**SUPT3H – Transcription initiation protein SPT3 homolog in Homo sapiens**

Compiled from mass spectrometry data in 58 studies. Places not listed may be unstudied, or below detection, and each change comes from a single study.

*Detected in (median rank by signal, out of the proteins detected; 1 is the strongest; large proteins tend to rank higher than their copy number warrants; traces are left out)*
  HEK293T cells [no. 3600 of 8100 (7 studies, 2600 to 6600)]
  MAST109 cells [no. 4000 of 8700 (1 study)]
  KCNR cells [no. 4100 of 8700 (1 study)]
  HAP1 cells [no. 3700 of 7100 (1 study)]
  glioma stem cells [no. 3800 of 7000 (1 study)]
  Mast97 cells [no. 4300 of 8700 (1 study)]
  OPM-2 cells [no. 4300 of 8100 (1 study)]
  HEK293 cells [no. 4500 of 8800 (6 studies, 4300 to 5200)]
  HEK293 Flp-In cells [no. 4400 of 8400 (1 study)]
  THP-1 cells [no. 3900 of 5900 (1 study)]
  NCI-H660 cells [no. 5000 of 9500 (1 study)]
  KM12 cells [no. 4200 of 6700 (1 study)]
  NALM-6 cells [no. 4700 of 8100 (1 study)]
  JJN-3 cells [no. 4800 of 8400 (1 study)]
  medulloblastoma [no. 4700 of 8200 (1 study)]
  K562 cells [no. 4700 of 8200 (2 studies, 4700 to 4800)]
  medulloblastoma tumor [no. 4800 of 8300 (1 study)]
  HMC3 cells [no. 4800 of 8100 (2 studies, 4300 to 5300)]
  Flp-In T-REx 293 cells [no. 4900 of 8300 (1 study)]
  LP-1 cells [no. 4900 of 8100 (1 study)]
  iPSC-derived midbrain progenitor cells [no. 4400 of 6700 (1 study)]
  PANC-1 cells [no. 5000 of 8400 (1 study)]
  MEG-01 cells [no. 4900 of 7400 (1 study)]
  LNCaP cells [no. 5400 of 8800 (1 study)]
  DAOY cells [no. 4900 of 7000 (1 study)]
  induced pluripotent stem cells [no. 5200 of 8000 (5 studies, 4500 to 6100)]
  PC-3 cells [no. 5600 of 9000 (1 study)]
  MIA PaCa-2 cells [no. 5600 of 8600 (1 study)]
  PSN1 cells [no. 5700 of 8900 (1 study)]
  prostate cancer cells [no. 6000 of 9600 (1 study)]
  NCI-H929 cells [no. 5700 of 8500 (1 study)]
  1321N1 cells [no. 6400 of 11000 (1 study)]
  trophectoderm-like cells [no. 5800 of 8600 (1 study)]
  HT-29 cells [no. 5900 of 8600 (2 studies, 5000 to 6800)]
  iPSC-derived cardiomyocytes [no. 6700 of 11000 (1 study)]
  MDA-MB-468 cells [no. 6900 of 11000 (1 study)]

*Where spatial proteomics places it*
  nucleus [NCI-H1975 cells, NCI-H2009 cells, HEK293 cells, iNeurons]
  high-density nucleosol, including ribosome [HCC827 cells, U251 cells]

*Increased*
  human induced pluripotent stem cells 201B7 vs human dermal fibroblasts HDF1388 in culture | iPSC 201B7 vs parental dermal fibroblasts | quantified only in iPSC (n=3)
  human KOLF2.1J iPSCs differentiated into neurons in culture | day 21 of neuronal differentiation vs undifferentiated iPSCs | 1.6-fold (n=5)
  early-stage non-small cell lung cancer tumours | large cell neuroendocrine carcinoma vs adenocarcinoma | 1.4-fold (n=10)
  Mel-167 circulating melanoma tumor cell line with doxycycline-inducible CTTN shRNA | doxycycline-induced CTTN knockdown vs uninduced | 1.6-fold (n=3)
  human SH-SY5Y neuroblastoma cells | differentiated vs undifferentiated, wild type | quantified only in Diff WT (n=3)

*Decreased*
  patient-derived GNS166 glioma stem cells cultured as adherent neural stem cell cultures | 5 µM FRB44 vs untreated | 2.6-fold (n=4)
  human HMC3 microglial cells | narciclasine (24 h) vs DMSO | 2.4-fold (n=3)
  human HMC3 microglial cells | Torin2 (24 h) vs DMSO | 1.7-fold (n=3)
  total lysate of human IMR90 lung fibroblasts | replicative senescent vs proliferative | 1.7-fold (n=4)

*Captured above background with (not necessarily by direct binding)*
  BioID streptavidin pull-downs of BirA*-GR from human Flp-In T-REx 293 cells vs streptavidin pull-downs of BirA* control from human Flp-In T-REx 293 cells | BirA*-GR pull-down vs BirA* alone, both with dexamethasone | 42-fold (n=2)
  streptavidin pull-downs from human HCT116 cells | base-edited endogenous p53-BirA* fusion vs uncut T2A-BirA* cells (no guide RNA) | 3.3-fold (n=3)
  anti-GFP pull-downs from human HEK293T cells transiently expressing GFP-fusion proteins | GFP-TRIB2 pull-down vs GFP alone | 14-fold (n=3)
  streptavidin pull-downs from human cells with doxycycline-induced NRAS Q61R expression after 14 days of senescence induction | 673A-MA probe pull-down vs DMSO no-probe control | quantified only in 673A-MA probe (n=4)
  BioID proximity-labelled proteins from human T-REx HEK293 cells | NS5 BioID vs negative control | 7.3-fold (n=4)

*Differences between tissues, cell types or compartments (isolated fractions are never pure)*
  Homo sapiens CD4+ T cells | nucleus vs cytosol, resting cells | 16-fold higher (n=3)
  Homo sapiens HEK293F cells | nuclear fraction vs cytoplasmic fraction | 8.5-fold higher (n=4)
  human neural stem cells | nucleus vs cytosol | 1.7-fold higher (n=4)